Title: Transcription factor Dp-2 (TFDP2) in Homo sapiens

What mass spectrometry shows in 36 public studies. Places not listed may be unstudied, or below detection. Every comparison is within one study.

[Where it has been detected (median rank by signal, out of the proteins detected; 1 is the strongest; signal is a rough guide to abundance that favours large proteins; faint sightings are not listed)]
• Kasumi-1 cells; #2100 of 3000 (1 study)
• induced pluripotent stem cells; #4200 of 7600 (2 studies, 3300 to 5000)
• Jurkat cells; #5000 of 7600 (2 studies, 4900 to 5200)
• SH-SY5Y cells; #5500 of 8900 (2 studies, 5000 to 6000)
• T-ALL cells; #5100 of 7500 (1 study)
• OCI-Ly1 cells; #5300 of 7900 (1 study)
• embryoid bodies; #6000 of 9500 (1 study)
• mobilized peripheral blood CD34+ cells; #5600 of 8300 (1 study)
• 1321N1 cells; #7300 of 11000 (1 study)

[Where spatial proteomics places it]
• nucleus; NCI-H1568 cells, NCI-H1975 cells, NCI-H2009 cells, NCI-H727 cells, HEK293 cells
• nucleosol; HCC827 cells, NCI-H322 cells

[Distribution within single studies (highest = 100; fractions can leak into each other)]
• HCC1569 cells 100, HCC70 cells 80, MCF7 cells 62, LCC2 cells 60, down to HCC1954 cells 31
• HCC1419 cells 100, SUM149PT cells 58, T47D cells 56, MCF7 cells 53, down to HCC1143 cells 33
• HCC1599 cells 100, SUM185PE cells 89, HCC2157 cells 80, BT-549 cells 59, down to MDA-MB-453 cells 44
• induced pluripotent stem cells 100, RKO cells 38, HT-29 cells 21
• KARPAS-45 cells 100, Jurkat cells 71, COG-LL-317 cells 65, HPB-ALL cells 58, down to Kasumi-10 cells 16
• fractions of neural stem cells: nucleus 100, whole 49, cytosol 32

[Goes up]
• human HEK293T cells | MLN4924 (2 µM, 24 h) vs DMSO | 2.5-fold (n=3)
• human HEK293T cells | MLN4924 vs DMSO in complete medium | 1.7-fold (n=4)
• human HEK293T cells | MLN4924 vs DMSO in cysteine-free medium | 3-fold (n=4)
• H9 human embryonic stem cells differentiating into induced neurons by NGN2 induction | day 1 vs day 0 of neuronal differentiation | 1.4-fold (n=2)
• H9 human embryonic stem cells differentiating into induced neurons by NGN2 induction | day 2 vs day 0 of neuronal differentiation | 1.4-fold (n=2)
• H9 human embryonic stem cells differentiating into induced neurons by NGN2 induction | day 4 vs day 0 of neuronal differentiation | 1.9-fold (n=2)
• H9 human embryonic stem cells differentiating into induced neurons by NGN2 induction | day 6 vs day 0 of neuronal differentiation | 1.9-fold (n=2); this study has 3 more such comparisons
• human induced pluripotent stem cells 201B7 vs human dermal fibroblasts HDF1388 in culture | iPSC 201B7 vs parental dermal fibroblasts | 2.9-fold (n=3)
• human KOLF2.1J iPSCs differentiated into neurons in culture | day 28 of neuronal differentiation vs undifferentiated iPSCs | 1.5-fold (n=5)
• human PANC-1 pancreatic cancer cells | RMC-7977 (168 h) vs DMSO | 1.6-fold (n=3)
• human pancreatic ductal adenocarcinoma cells | JWJ-01-306 (3 days) vs DMSO | 1.5-fold (n=3)
• human SH-SY5Y neuroblastoma cells | differentiated vs undifferentiated, wild type | 4-fold (n=3)

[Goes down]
• human Calu-3 cells | SARS-CoV-2 infection (24 h) vs mock | 1.3-fold (n=3)
• embryoid bodies differentiated from human HS980 embryonic stem cells vs human HS980 embryonic stem cells | embryoid body differentiation vs undifferentiated stem cells | 1.5-fold (n=3)
• human HEK293T cells | miR-34a vs negative control siRNA | 1.4-fold (n=5)
• human HEK293T cells | abasic-modified miR-34a vs negative control siRNA | 1.4-fold (n=5)
• human iPSC-derived cardiomyocytes | day 60 vs day 5 of maturation, wild type | quantified only in WT day 5 (n=3)
• tissue-engineered human veins | reconditioning with whole blood vs decellularized | 1.5-fold (n=15)

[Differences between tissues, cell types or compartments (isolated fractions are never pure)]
• Homo sapiens | HT-29 cells vs iPSCs | 4.7-fold lower (n=3)
• human neural stem cells | nucleus vs whole cell input | 2-fold higher (n=4)
• human neural stem cells | nucleus vs cytosol | 3-fold higher (n=4)
• Homo sapiens | RKO cells vs iPSCs | 2.7-fold lower (n=3)

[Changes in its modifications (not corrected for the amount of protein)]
• S24 phosphorylation (Q14188): human NCI-H358 lung cancer cells | MRTX1257 (72 h) vs DMSO | 1.7-fold higher (n=4)
• S24 phosphorylation (Q14188): human Jurkat T cells | activation for 6 h vs unstimulated | 1.9-fold lower (n=3)
• S24 phosphorylation (Q14188): human Jurkat T cells | activation for 18 h vs unstimulated | 1.9-fold lower (n=3)
• S24 phosphorylation (Q14188): human pancreatic ductal adenocarcinoma cells | copanlisib plus subasumstat (24 h) vs vehicle control (24 h) | 1.6-fold lower (n=3)
• S24 phosphorylation (Q14188): human RPE-1 retinal pigment epithelial cells | DYRK1A(WT)-SFB overexpression vs parental | 3.5-fold lower (n=4)
• S24 phosphorylation (Q14188): human RPE-1 retinal pigment epithelial cells | kinase-dead DYRK1A(K188R)-SFB vs wild-type DYRK1A-SFB overexpression | 3.9-fold higher (n=4)
• S24 phosphorylation (Q14188): human pluripotent stem cells differentiating into cerebral organoids | 4 days vs 0 min of differentiation | 1.3-fold higher (n=4)
• S42 phosphorylation (Q14188): human DLD-1 cells | 10% serum (10 min) vs untreated | 4.1-fold higher (n=4)
• S42 phosphorylation (Q14188): human Jurkat T cells | activation for 18 h vs unstimulated | 1.6-fold lower (n=3)
• S42 phosphorylation (Q14188): human MIA PaCa-2 pancreatic cancer cells | MRTX1257 (24 h) vs DMSO | 1.7-fold lower (n=4)
• S42 phosphorylation (Q14188): human RPE1 epithelial cells | DYRK1B-SFB overexpression (doxycycline, 36 h) vs DYRK1B control line | 5.6-fold lower (n=2)
• S42 phosphorylation (Q14188): human RPE-1 retinal pigment epithelial cells | DYRK1A(WT)-SFB overexpression vs parental | 5.3-fold lower (n=4)
• S42 phosphorylation (Q14188): human RPE-1 retinal pigment epithelial cells | kinase-dead DYRK1A(K188R)-SFB vs wild-type DYRK1A-SFB overexpression | 5.6-fold higher (n=4)
• T26 phosphorylation (Q14188): human DLD-1 cells | 10% serum (10 min) vs untreated | 64-fold higher (n=4)
• T66 phosphorylation (Q14188): human ML-1 cells | 10% serum (10 min) vs untreated | 21-fold higher (n=4)